Proteins of the thoracic aorta in 10-month-old female SAMR1 mice [1-358 of 3580]

Thoracic aortas from 10-month-old female SAMR1 mice were rinsed, ground under liquid nitrogen, lysed in SDS buffer and analysed by label-free data-independent mass spectrometry. SAMR1 is the senescence-resistant control strain for the senescence-accelerated SAMP8 mouse.

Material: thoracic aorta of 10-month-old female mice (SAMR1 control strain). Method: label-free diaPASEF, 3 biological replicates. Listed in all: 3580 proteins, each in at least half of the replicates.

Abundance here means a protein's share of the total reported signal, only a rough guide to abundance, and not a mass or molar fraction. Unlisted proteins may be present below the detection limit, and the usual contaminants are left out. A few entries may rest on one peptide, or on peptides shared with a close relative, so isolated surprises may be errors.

Hbb-b1 (Hemoglobin subunit beta-1) [P02088]: 14%; Acta2 (Actin, aortic smooth muscle) [P62737]: 5.3%; Hbb-b2 (Hemoglobin subunit beta-2) [P02089]: 4.9%; Hba (Hemoglobin subunit alpha) [P01942]: 4.9%; Actb/Actg1 (Actin, cytoplasmic 1) [P60710]: 2.2%; Atp5po (ATP synthase peripheral stalk subunit OSCP, mitochondrial) [Q9DB20]: 1.9%; Alb (Albumin) [P07724]: 1.6%; Tagln (Transgelin) [P37804]: 1.5%.
Flna (Filamin-A) [Q8BTM8]: 1.2%; H2bc7/H2bc14/H2bc3/… (Histone H2B type 1-F/J/L) [P10853]: 1.2%; Vim (Vimentin) [P20152]: 1.1%; Lum (Lumican) [P51885]: 0.96%; Tpm2 (Tropomyosin beta chain) [P58774]: 0.95%; Actbl2 (Beta-actin-like protein 2) [Q8BFZ3]: 0.8%; Tpm1 (Tropomyosin alpha-1 chain) [P58771]: 0.8%; Tpm3 (Tropomyosin alpha-3 chain) [P21107]: 0.7%.
Myl6 (Myosin light polypeptide 6) [Q60605]: 0.65%; Cnn1 (Calponin-1) [Q08091]: 0.65%; H4c1 (Histone H4) [P62806]: 0.65%; Apoa2 (Apolipoprotein A-II) [P09813]: 0.64%; Aco2 (Aconitate hydratase, mitochondrial) [Q99KI0]: 0.58%; Dcn (Decorin) [P28654]: 0.57%; H1-1 (Histone H1.1) [P43275]: 0.57%; Ppia (Peptidyl-prolyl cis-trans isomerase A) [P17742]: 0.56%.
H2ac20/Hist2h2aa1 (Histone H2A type 2-C) [Q64523]: 0.55%; Myl12b (Myosin regulatory light chain 12B) [Q3THE2]: 0.53%; Myh11 (Myosin-11) [O08638]: 0.52%; Dstn (Destrin) [Q9R0P5]: 0.51%; Fbln5 (Fibulin-5) [Q9WVH9]: 0.49%; Cs (Citrate synthase, mitochondrial) [Q9CZU6]: 0.46%; H1-4 (Histone H1.4) [P43274]: 0.45%; Bgn (Biglycan) [P28653]: 0.44%.
Mdh2 (Malate dehydrogenase, mitochondrial) [P08249]: 0.44%; Myl9 (Myosin regulatory light polypeptide 9) [Q9CQ19]: 0.43%; Ubb/Ubc/Rps27a/… (Polyubiquitin-B) [P0CG49]: 0.4%; Csrp1 (Cysteine and glycine-rich protein 1) [P97315]: 0.4%; Tagln2 (Transgelin-2) [Q9WVA4]: 0.39%; Vcl (Vinculin) [Q64727]: 0.38%; Gapdh (Glyceraldehyde-3-phosphate dehydrogenase) [P16858]: 0.37%; Etfb (Electron transfer flavoprotein subunit beta) [Q9DCW4]: 0.36%.
Atp5f1b (ATP synthase F(1) complex catalytic subunit beta, mitochondrial) [P56480]: 0.34%; Acaa2 (3-ketoacyl-CoA thiolase, mitochondrial) [Q8BWT1]: 0.34%; Hadhb (Trifunctional enzyme subunit beta, mitochondrial) [Q99JY0]: 0.31%; Mtco2 (Cytochrome c oxidase subunit 2) [P00405]: 0.31%; Mfge8 (Lactadherin) [P21956]: 0.3%; H1-3 (Histone H1.3) [P43277]: 0.29%; Ogn (Mimecan) [Q62000]: 0.28%; Fabp4 (Fatty acid-binding protein, adipocyte) [P04117]: 0.28%.
Tf (Serotransferrin) [Q921I1]: 0.27%; Anxa5 (Annexin A5) [P48036]: 0.27%; Irag2 (Inositol 1,4,5-triphosphate receptor associated 2) [Q60664]: 0.27%; Lmna (Prelamin-A/C) [P48678]: 0.26%; Calm1/Calm2/Calm3 (Calmodulin-1) [P0DP26]: 0.25%; Cox4i1 (Cytochrome c oxidase subunit 4 isoform 1, mitochondrial) [P19783]: 0.25%; Eef1a1 (Elongation factor 1-alpha 1) [P10126]: 0.24%; Hspa1l (Heat shock 70 kDa protein 1-like) [P16627]: 0.24%.
Atp5f1a (ATP synthase F(1) complex subunit alpha, mitochondrial) [Q03265]: 0.24%; Tubb4b (Tubulin beta-4B chain) [P68372]: 0.23%; Fhl1 (Four and a half LIM domains protein 1) [P97447]: 0.22%; Col6a2 (Collagen alpha-2(VI) chain) [Q02788]: 0.21%; Acadm (Medium-chain specific acyl-CoA dehydrogenase, mitochondrial) [P45952]: 0.21%; Col6a1 (Collagen alpha-1(VI) chain) [Q04857]: 0.2%; Myh10 (Myosin-10) [Q61879]: 0.2%; Csrp2 (Cysteine and glycine-rich protein 2) [P97314]: 0.19%.
Hsp90ab1 (Heat shock protein HSP 90-beta) [P11499]: 0.19%; Tuba1b (Tubulin alpha-1B chain) [P05213]: 0.19%; H3-5/H3c1/H3c2/… (Histone H3.3C) [P02301]: 0.19%; Aldoa (Fructose-bisphosphate aldolase A) [P05064]: 0.18%; Myl1 (Myosin light chain 1/3, skeletal muscle isoform) [P05977]: 0.18%; Ca2 (Carbonic anhydrase 2) [P00920]: 0.18%; Actn1 (Alpha-actinin-1) [Q7TPR4]: 0.17%; Cox5b (Cytochrome c oxidase subunit 5B, mitochondrial) [P19536]: 0.17%.
Cavin1 (Caveolae-associated protein 1) [O54724]: 0.17%; Acadl (Long-chain specific acyl-CoA dehydrogenase, mitochondrial) [P51174]: 0.17%; Aldh2 (Aldehyde dehydrogenase, mitochondrial) [P47738]: 0.17%; Hspa8 (Heat shock cognate 71 kDa protein) [P63017]: 0.17%; Etfa (Electron transfer flavoprotein subunit alpha, mitochondrial) [Q99LC5]: 0.17%; Prdx2 (Peroxiredoxin-2) [Q61171]: 0.16%; Mdh1 (Malate dehydrogenase, cytoplasmic) [P14152]: 0.16%; Col1a1 (Collagen alpha-1(I) chain) [P11087]: 0.16%.
Hook2 (Protein Hook homolog 2) [Q7TMK6]: 0.16%; Pgp (Glycerol-3-phosphate phosphatase) [Q8CHP8]: 0.16%; Flnc (Filamin-C) [Q8VHX6]: 0.16%; Pfn1 (Profilin-1) [P62962]: 0.16%; Pkm (Pyruvate kinase PKM) [P52480]: 0.15%; Tubb2a (Tubulin beta-2A chain) [Q7TMM9]: 0.15%; Hspb1 (Heat shock protein beta-1) [P14602]: 0.15%; Hadha (Trifunctional enzyme subunit alpha, mitochondrial) [Q8BMS1]: 0.15%.
S100a6 (Protein S100-A6) [P14069]: 0.15%; S100a10 (Protein S100-A10) [P08207]: 0.15%; Apoa1 (Apolipoprotein A-I) [Q00623]: 0.14%; Anxa2 (Annexin A2) [P07356]: 0.14%; Col1a2 (Collagen alpha-2(I) chain) [Q01149]: 0.14%; Gpd1 (Glycerol-3-phosphate dehydrogenase [NAD(+)], cytoplasmic) [P13707]: 0.14%; Acadvl (Very long-chain specific acyl-CoA dehydrogenase, mitochondrial) [P50544]: 0.14%; Serpina1a (Alpha-1-antitrypsin 1-1) [P07758]: 0.13%.
Col18a1 (Collagen alpha-1(XVIII) chain) [P39061]: 0.13%; Hspg2 (Basement membrane-specific heparan sulfate proteoglycan core protein) [Q05793]: 0.13%; Ogdh (2-oxoglutarate dehydrogenase complex component E1) [Q60597]: 0.13%; Slc25a5 (ADP/ATP translocase 2) [P51881]: 0.13%; Ywhaz (14-3-3 protein zeta/delta) [P63101]: 0.13%; Txn (Thioredoxin) [P10639]: 0.13%; Spta1 (Spectrin alpha chain, erythrocytic 1) [P08032]: 0.13%; Itga8 (Integrin alpha-8) [A2ARA8]: 0.13%.
Aoc3 (Amine oxidase [copper-containing] 3) [O70423]: 0.13%; Decr1 (2,4-dienoyl-CoA reductase [(3E)-enoyl-CoA-producing], mitochondrial) [Q9CQ62]: 0.12%; Itgb1 (Integrin beta-1) [P09055]: 0.12%; Eno1 (Alpha-enolase) [P17182]: 0.12%; Uqcrc1 (Cytochrome b-c1 complex subunit 1, mitochondrial) [Q9CZ13]: 0.12%; Pacsin2 (Protein kinase C and casein kinase substrate in neurons protein 2) [Q9WVE8]: 0.12%; Prdx1 (Peroxiredoxin-1) [P35700]: 0.12%; Ndufa4 (Cytochrome c oxidase subunit NDUFA4) [Q62425]: 0.12%.
Sod1 (Superoxide dismutase [Cu-Zn]) [P08228]: 0.12%; Mylk (Myosin light chain kinase, smooth muscle) [Q6PDN3]: 0.11%; Rdx (Radixin) [P26043]: 0.11%; Ehd2 (EH domain-containing protein 2) [Q8BH64]: 0.11%; Acat1 (Acetyl-CoA acetyltransferase, mitochondrial) [Q8QZT1]: 0.11%; Gpd2 (Glycerol-3-phosphate dehydrogenase, mitochondrial) [Q64521]: 0.11%; Ces1d (Carboxylesterase 1D) [Q8VCT4]: 0.11%; H1-0 (Histone H1.0) [P10922]: 0.11%.
Ywhab (14-3-3 protein beta/alpha) [Q9CQV8]: 0.11%; Wdr1 (WD repeat-containing protein 1) [O88342]: 0.11%; Bcam (Basal cell adhesion molecule) [Q9R069]: 0.1%; Taf6l (TAF6-like RNA polymerase II p300/CBP-associated factor-associated factor 65 kDa subunit 6L) [Q8R2K4]: 0.1%; Ca3 (Carbonic anhydrase 3) [P16015]: 0.1%; Fasn (Fatty acid synthase) [P19096]: 0.1%; Dpt (Dermatopontin) [Q9QZZ6]: 0.1%; Ucp1 (Mitochondrial brown fat uncoupling protein 1) [P12242]: 0.1%.
Anxa6 (Annexin A6) [P14824]: 0.1%; Prelp (Prolargin) [Q9JK53]: 0.1%; Pzp (Pregnancy zone protein) [Q61838]: 0.1%; Hspa9 (Stress-70 protein, mitochondrial) [P38647]: 0.099%; Cyc1 (Cytochrome c1, heme protein, mitochondrial) [Q9D0M3]: 0.098%; Cav1 (Caveolin-1) [P49817]: 0.097%; Pdhb (Pyruvate dehydrogenase E1 component subunit beta, mitochondrial) [Q9D051]: 0.095%; Pdlim1 (PDZ and LIM domain protein 1) [O70400]: 0.095%.
Slc4a1 (Band 3 anion transport protein) [P04919]: 0.094%; Fh (Fumarate hydratase, mitochondrial) [P97807]: 0.094%; Smtn (Smoothelin) [Q921U8]: 0.093%; Aldh6a1 (Methylmalonate-semialdehyde/malonate-semialdehyde dehydrogenase [acylating], mitochondrial) [Q9EQ20]: 0.091%; Pdia3 (Protein disulfide-isomerase A3) [P27773]: 0.091%; Sdhb (Succinate dehydrogenase [ubiquinone] iron-sulfur subunit, mitochondrial) [Q9CQA3]: 0.09%; Gstm1 (Glutathione S-transferase Mu 1) [P10649]: 0.09%; Hsp90b1 (Endoplasmin) [P08113]: 0.089%.
Cox5a (Cytochrome c oxidase subunit 5A, mitochondrial) [P12787]: 0.089%; Lpp (Lipoma-preferred partner homolog) [Q8BFW7]: 0.088%; Cnn3 (Calponin-3) [Q9DAW9]: 0.087%; Tln1 (Talin-1) [P26039]: 0.087%; Serpina3k (Serine protease inhibitor A3K) [P07759]: 0.084%; Slmap (Sarcolemmal membrane-associated protein) [Q3URD3]: 0.083%; Tgm2 (Protein-glutamine gamma-glutamyltransferase 2) [P21981]: 0.083%; Hnrnpa2b1 (Heterogeneous nuclear ribonucleoproteins A2/B1) [O88569]: 0.082%.
Ftl1 (Ferritin light chain 1) [P29391]: 0.081%; Gsn (Gelsolin) [P13020]: 0.081%; Fbxo41 (F-box only protein 41) [Q6NS60]: 0.08%; Idh3a (Isocitrate dehydrogenase [NAD] subunit alpha, mitochondrial) [Q9D6R2]: 0.08%; Ndufs1 (NADH-ubiquinone oxidoreductase 75 kDa subunit, mitochondrial) [Q91VD9]: 0.08%; Apoa4 (Apolipoprotein A-IV) [P06728]: 0.079%; Gstm2 (Glutathione S-transferase Mu 2) [P15626]: 0.079%; Ccs (Copper chaperone for superoxide dismutase) [Q9WU84]: 0.078%.
Cdh13 (Cadherin-13) [Q9WTR5]: 0.078%; Fga (Fibrinogen alpha chain) [E9PV24]: 0.078%; Aspn (Asporin) [Q99MQ4]: 0.077%; Arhgdia (Rho GDP-dissociation inhibitor 1) [Q99PT1]: 0.077%; Ndufa13 (NADH dehydrogenase [ubiquinone] 1 alpha subcomplex subunit 13) [Q9ERS2]: 0.076%; Ppib (Peptidyl-prolyl cis-trans isomerase B) [P24369]: 0.076%; Calr (Calreticulin) [P14211]: 0.075%; Sucla2 (Succinate--CoA ligase [ADP-forming] subunit beta, mitochondrial) [Q9Z2I9]: 0.075%.
Pdlim7 (PDZ and LIM domain protein 7) [Q3TJD7]: 0.075%; Ilk (Scaffold protein ILK) [O55222]: 0.073%; Ckb (Creatine kinase B-type) [Q04447]: 0.073%; Prdx5 (Peroxiredoxin-5, mitochondrial) [P99029]: 0.072%; Fgg (Fibrinogen gamma chain) [Q8VCM7]: 0.072%; Dlat (Dihydrolipoyllysine-residue acetyltransferase component of pyruvate dehydrogenase complex, mitochondrial) [Q8BMF4]: 0.071%; Dpysl3 (Dihydropyrimidinase-related protein 3) [Q62188]: 0.071%; Ca1 (Carbonic anhydrase 1) [P13634]: 0.071%.
Fgb (Fibrinogen beta chain) [Q8K0E8]: 0.07%; Tagln3 (Transgelin-3) [Q9R1Q8]: 0.07%; P4hb (Protein disulfide-isomerase) [P09103]: 0.069%; Ighg/Ighg2a (Ig gamma-2A chain C region, A allele) [P01863]: 0.069%; Hspd1 (60 kDa heat shock protein, mitochondrial) [P63038]: 0.068%; Fn1 (Fibronectin) [P11276]: 0.068%; Echs1 (Enoyl-CoA hydratase, mitochondrial) [Q8BH95]: 0.068%; Acads (Short-chain specific acyl-CoA dehydrogenase, mitochondrial) [Q07417]: 0.068%.
Dlst (Dihydrolipoyllysine-residue succinyltransferase component of 2-oxoglutarate dehydrogenase complex, mitochondrial) [Q9D2G2]: 0.067%; Msn (Moesin) [P26041]: 0.067%; Htra1 (Serine protease HTRA1) [Q9R118]: 0.066%; Cct3 (T-complex protein 1 subunit gamma) [P80318]: 0.066%; Hspe1 (10 kDa heat shock protein, mitochondrial) [Q64433]: 0.066%; Prdx3 (Thioredoxin-dependent peroxide reductase, mitochondrial) [P20108]: 0.065%; Nup85 (Nuclear pore complex protein Nup85) [Q8R480]: 0.065%; Acsl1 (Long-chain-fatty-acid--CoA ligase 1) [P41216]: 0.064%.
Cfl1 (Cofilin-1) [P18760]: 0.064%; Lgals1 (Galectin-1) [P16045]: 0.063%; Pc (Pyruvate carboxylase, mitochondrial) [Q05920]: 0.063%; Glo1 (Lactoylglutathione lyase) [Q9CPU0]: 0.063%; Gstp1 (Glutathione S-transferase P 1) [P19157]: 0.063%; Ldha (L-lactate dehydrogenase A chain) [P06151]: 0.063%; Pdha1 (Pyruvate dehydrogenase E1 component subunit alpha, somatic form, mitochondrial) [P35486]: 0.063%; Zyx (Zyxin) [Q62523]: 0.062%.
Vtn (Vitronectin) [P29788]: 0.062%; Pgm5 (Phosphoglucomutase-like protein 5) [Q8BZF8]: 0.061%; Etfdh (Electron transfer flavoprotein-ubiquinone oxidoreductase, mitochondrial) [Q921G7]: 0.06%; Anxa1 (Annexin A1) [P10107]: 0.059%; Tufm (Elongation factor Tu, mitochondrial) [Q8BFR5]: 0.059%; Dld (Dihydrolipoyl dehydrogenase, mitochondrial) [O08749]: 0.059%; Adipoq (Adiponectin) [Q60994]: 0.058%; Hspa5 (Endoplasmic reticulum chaperone BiP) [P20029]: 0.058%.
Eef2 (Elongation factor 2) [P58252]: 0.058%; Dpysl2 (Dihydropyrimidinase-related protein 2) [O08553]: 0.058%; Tubb5 (Tubulin beta-5 chain) [P99024]: 0.058%; Plekhd1 (Pleckstrin homology domain-containing family D member 1) [B2RPU2]: 0.058%; Isoc2a (Isochorismatase domain-containing protein 2A) [P85094]: 0.057%; Gnb2 (Guanine nucleotide-binding protein G(I)/G(S)/G(T) subunit beta-2) [P62880]: 0.056%; Tpm4 (Tropomyosin alpha-4 chain) [Q6IRU2]: 0.056%; Dnttip2 (Deoxynucleotidyltransferase terminal-interacting protein 2) [Q8R2M2]: 0.056%.
Eci1 (Enoyl-CoA delta isomerase 1, mitochondrial) [P42125]: 0.056%; Ptgis (Prostacyclin synthase) [O35074]: 0.055%; Sod3 (Extracellular superoxide dismutase [Cu-Zn]) [O09164]: 0.055%; Cox6c (Cytochrome c oxidase subunit 6C) [Q9CPQ1]: 0.054%; S100a11 (Protein S100-A11) [P50543]: 0.054%; Plin1 (Perilipin-1) [Q8CGN5]: 0.054%; Uqcrfs1 (Cytochrome b-c1 complex subunit Rieske, mitochondrial) [Q9CR68]: 0.054%; Rap1b (Ras-related protein Rap-1b) [Q99JI6]: 0.054%.
Ltbp4 (Latent-transforming growth factor beta-binding protein 4) [Q8K4G1]: 0.053%; Flnb (Filamin-B) [Q80X90]: 0.053%; Tlr4 (Toll-like receptor 4) [Q9QUK6]: 0.053%; Actn4 (Alpha-actinin-4) [P57780]: 0.053%; Lmnb1 (Lamin-B1) [P14733]: 0.052%; Serpinh1 (Serpin H1) [P19324]: 0.051%; Crip1 (Cysteine-rich protein 1) [P63254]: 0.05%; Actn2 (Alpha-actinin-2) [Q9JI91]: 0.05%.
Hpx (Hemopexin) [Q91X72]: 0.05%; Uqcrc2 (Cytochrome b-c1 complex subunit 2, mitochondrial) [Q9DB77]: 0.049%; Psmd4 (26S proteasome non-ATPase regulatory subunit 4) [O35226]: 0.048%; Pgk1 (Phosphoglycerate kinase 1) [P09411]: 0.048%; A1bg (Alpha-1B-glycoprotein) [Q19LI2]: 0.048%; Tkt (Transketolase) [P40142]: 0.048%; Myl6b (Myosin light chain 6B) [Q8CI43]: 0.048%; Ywhag (14-3-3 protein gamma) [P61982]: 0.047%.
Sptan1 (Spectrin alpha chain, non-erythrocytic 1) [P16546]: 0.047%; Cpa3 (Mast cell carboxypeptidase A) [P15089]: 0.047%; Uqcrb (Cytochrome b-c1 complex subunit 7) [Q9D855]: 0.047%; Clu (Clusterin) [Q06890]: 0.047%; Ndufs3 (NADH dehydrogenase [ubiquinone] iron-sulfur protein 3, mitochondrial) [Q9DCT2]: 0.047%; Tns1 (Tensin-1) [E9Q0S6]: 0.047%; Sgcd (Delta-sarcoglycan) [P82347]: 0.047%; Cox7a2 (Cytochrome c oxidase subunit 7A2, mitochondrial) [P48771]: 0.046%.
Sod2 (Superoxide dismutase [Mn], mitochondrial) [P09671]: 0.046%; Rab11b (Ras-related protein Rab-11B) [P46638]: 0.046%; Ckm (Creatine kinase M-type) [P07310]: 0.046%; Pgam1 (Phosphoglycerate mutase 1) [Q9DBJ1]: 0.046%; Lamb2 (Laminin subunit beta-2) [Q61292]: 0.046%; Pls3 (Plastin-3) [Q99K51]: 0.046%; Slc25a1 (Tricarboxylate transport protein, mitochondrial) [Q8JZU2]: 0.045%; Ighm (Immunoglobulin heavy constant mu) [P01872]: 0.045%.
Dbi (Acyl-CoA-binding protein) [P31786]: 0.045%; Tbl2 (Transducin beta-like protein 2) [Q9R099]: 0.045%; Idh2 (Isocitrate dehydrogenase [NADP], mitochondrial) [P54071]: 0.044%; Atp5f1d (ATP synthase F(1) complex subunit delta, mitochondrial) [Q9D3D9]: 0.044%; Rsu1 (Ras suppressor protein 1) [Q01730]: 0.044%; Plec (Plectin) [Q9QXS1]: 0.044%; Suclg1 (Succinate--CoA ligase [ADP/GDP-forming] subunit alpha, mitochondrial) [Q9WUM5]: 0.044%; C3 (Complement C3) [P01027]: 0.044%.
Myo1c (Unconventional myosin-Ic) [Q9WTI7]: 0.044%; Phb1 (Prohibitin 1) [P67778]: 0.044%; Nme2 (Nucleoside diphosphate kinase B) [Q01768]: 0.043%; Ndufb8 (NADH dehydrogenase [ubiquinone] 1 beta subcomplex subunit 8, mitochondrial) [Q9D6J5]: 0.043%; Fbn1 (Fibrillin-1) [Q61554]: 0.043%; Arhgef17 (Rho guanine nucleotide exchange factor 17) [Q80U35]: 0.043%; Ces1c (Carboxylesterase 1C) [P23953]: 0.043%; Gpi (Glucose-6-phosphate isomerase) [P06745]: 0.042%.
Park7 (Parkinson disease protein 7 homolog) [Q99LX0]: 0.042%; Ighg2b (Immunoglobulin heavy constant gamma 2B) [P01867]: 0.042%; Sdha (Succinate dehydrogenase [ubiquinone] flavoprotein subunit, mitochondrial) [Q8K2B3]: 0.042%; Rap1a (Ras-related protein Rap-1A) [P62835]: 0.042%; Rras (Ras-related protein R-Ras) [P10833]: 0.042%; Myh9 (Myosin-9) [Q8VDD5]: 0.042%; Cox7a1 (Cytochrome c oxidase subunit 7A1, mitochondrial) [P56392]: 0.042%; Ehd4 (EH domain-containing protein 4) [Q9EQP2]: 0.041%.
Dpysl4 (Dihydropyrimidinase-related protein 4) [O35098]: 0.041%; Tpi1 (Triosephosphate isomerase) [P17751]: 0.041%; Glud1 (Glutamate dehydrogenase 1, mitochondrial) [P26443]: 0.041%; Rplp2 (Large ribosomal subunit protein P2) [P99027]: 0.041%; Ldhb (L-lactate dehydrogenase B chain) [P16125]: 0.041%; Ndufv2 (NADH dehydrogenase [ubiquinone] flavoprotein 2, mitochondrial) [Q9D6J6]: 0.039%; Ndufb10 (NADH dehydrogenase [ubiquinone] 1 beta subcomplex subunit 10) [Q9DCS9]: 0.039%; Cox6b1 (Cytochrome c oxidase subunit 6B1) [P56391]: 0.038%.
Entpd2 (Ectonucleoside triphosphate diphosphohydrolase 2) [O55026]: 0.038%; Gpx3 (Glutathione peroxidase 3) [P46412]: 0.038%; Pebp1 (Phosphatidylethanolamine-binding protein 1) [P70296]: 0.038%; Ak2 (Adenylate kinase 2, mitochondrial) [Q9WTP6]: 0.038%; Atp2a1 (Sarcoplasmic/endoplasmic reticulum calcium ATPase 1) [Q8R429]: 0.037%; Hapln1 (Hyaluronan and proteoglycan link protein 1) [Q9QUP5]: 0.037%; Fkbp1a (Peptidyl-prolyl cis-trans isomerase FKBP1A) [P26883]: 0.037%; Rab8a (Ras-related protein Rab-8A) [P55258]: 0.037%.
Myh4 (Myosin-4) [Q5SX39]: 0.037%; Slc25a20 (Mitochondrial carnitine/acylcarnitine carrier protein) [Q9Z2Z6]: 0.037%; Anxa3 (Annexin A3) [O35639]: 0.037%; Ndufc2 (NADH dehydrogenase [ubiquinone] 1 subunit C2) [Q9CQ54]: 0.036%; Vdac2 (Non-selective voltage-gated ion channel VDAC2) [Q60930]: 0.036%; Aebp1 (Adipocyte enhancer-binding protein 1) [Q640N1]: 0.036%; Rbp1 (Retinol-binding protein 1) [Q00915]: 0.036%; Ywhae (14-3-3 protein epsilon) [P62259]: 0.036%.
Ganab (Neutral alpha-glucosidase AB) [Q8BHN3]: 0.036%; Mfap4 (Microfibril-associated glycoprotein 4) [Q9D1H9]: 0.035%; Ptms (Parathymosin) [Q9D0J8]: 0.035%; Dync2i1 (Cytoplasmic dynein 2 intermediate chain 1) [Q8C761]: 0.035%; Ndufa10 (NADH dehydrogenase [ubiquinone] 1 alpha subcomplex subunit 10, mitochondrial) [Q99LC3]: 0.035%; Ndufb5 (NADH dehydrogenase [ubiquinone] 1 beta subcomplex subunit 5, mitochondrial) [Q9CQH3]: 0.034%; Pygm (Glycogen phosphorylase, muscle form) [Q9WUB3]: 0.034%; Arpc4 (Actin-related protein 2/3 complex subunit 4) [P59999]: 0.034%.
Lasp1 (LIM and SH3 domain protein 1) [Q61792]: 0.034%; Bckdha (2-oxoisovalerate dehydrogenase subunit alpha, mitochondrial) [P50136]: 0.034%; Cpt1b (Carnitine O-palmitoyltransferase 1, muscle isoform) [Q924X2]: 0.034%; Cacna2d1 (Voltage-dependent calcium channel subunit alpha-2/delta-1) [O08532]: 0.034%; Igkc (Immunoglobulin kappa constant) [P01837]: 0.034%; Serpinb6 (Serpin B6) [Q60854]: 0.034%; Hadh (Hydroxyacyl-coenzyme A dehydrogenase, mitochondrial) [Q61425]: 0.034%; Cyb5r3 (NADH-cytochrome b5 reductase 3) [Q9DCN2]: 0.033%.
Idh3g (Isocitrate dehydrogenase [NAD] subunit gamma 1, mitochondrial) [P70404]: 0.033%; Prdx6 (Peroxiredoxin-6) [O08709]: 0.033%; Ttr (Transthyretin) [P07309]: 0.033%; Col14a1 (Collagen alpha-1(XIV) chain) [Q80X19]: 0.032%; Tgfb1i1 (Transforming growth factor beta-1-induced transcript 1 protein) [Q62219]: 0.032%; Slc25a3 (Solute carrier family 25 member 3) [Q8VEM8]: 0.032%; Phb2 (Prohibitin-2) [O35129]: 0.032%; Actr3 (Actin-related protein 3) [Q99JY9]: 0.032%.
Cbr2 (Carbonyl reductase [NADPH] 2) [P08074]: 0.032%; Immt (MICOS complex subunit Mic60) [Q8CAQ8]: 0.031%; Slc25a4 (ADP/ATP translocase 1) [P48962]: 0.031%; Ube2v1 (Ubiquitin-conjugating enzyme E2 variant 1) [Q9CZY3]: 0.031%; Hsp90aa1 (Heat shock protein HSP 90-alpha) [P07901]: 0.031%; Lamc1 (Laminin subunit gamma-1) [P02468]: 0.031%; Atp2a2 (Sarcoplasmic/endoplasmic reticulum calcium ATPase 2) [O55143]: 0.031%; Apoe (Apolipoprotein E) [P08226]: 0.031%.
Ak3 (GTP:AMP phosphotransferase AK3, mitochondrial) [Q9WTP7]: 0.031%; Capzb (F-actin-capping protein subunit beta) [P47757]: 0.03%; Serpina1b (Alpha-1-antitrypsin 1-2) [P22599]: 0.03%; Pcca (Propionyl-CoA carboxylase alpha chain, mitochondrial) [Q91ZA3]: 0.03%; Ywhaq (14-3-3 protein theta) [P68254]: 0.03%; Blvrb (Flavin reductase (NADPH)) [Q923D2]: 0.03%; Atp5pd (ATP synthase peripheral stalk subunit d, mitochondrial) [Q9DCX2]: 0.03%; Serpinc1 (Antithrombin-III) [P32261]: 0.03%.
Pccb (Propionyl-CoA carboxylase beta chain, mitochondrial) [Q99MN9]: 0.03%; Tgfbi (Transforming growth factor-beta-induced protein ig-h3) [P82198]: 0.03%; Ganc (Neutral alpha-glucosidase C) [Q8BVW0]: 0.029%; Cd99 (CD99 antigen) [Q8VCN6]: 0.029%; Stx12 (Syntaxin-12) [Q9ER00]: 0.029%; Parva (Alpha-parvin) [Q9EPC1]: 0.029%; Cavin3 (Caveolae-associated protein 3) [Q91VJ2]: 0.028%; Lmcd1 (LIM and cysteine-rich domains protein 1) [Q8VEE1]: 0.028%.
Cct8 (T-complex protein 1 subunit theta) [P42932]: 0.028%; Serpine2 (Glia-derived nexin) [Q07235]: 0.028%; Hbb-bh1 (Hemoglobin subunit beta-H1) [P04444]: 0.028%; Rhoa (Transforming protein RhoA) [Q9QUI0]: 0.028%; Got2 (Aspartate aminotransferase, mitochondrial) [P05202]: 0.028%; Ctsd (Cathepsin D) [P18242]: 0.027%.

Hemoglobin is the most abundant protein, reflecting blood retained in the vessel, and smooth muscle contractile proteins (aortic actin, transgelin, calponin-1, myosin-11) follow close behind. Mitochondrial enzymes of fatty acid oxidation and the citric acid cycle are prominent, and so is the adipocyte fatty acid-binding protein Fabp4, which may partly come from perivascular fat attached to the aorta.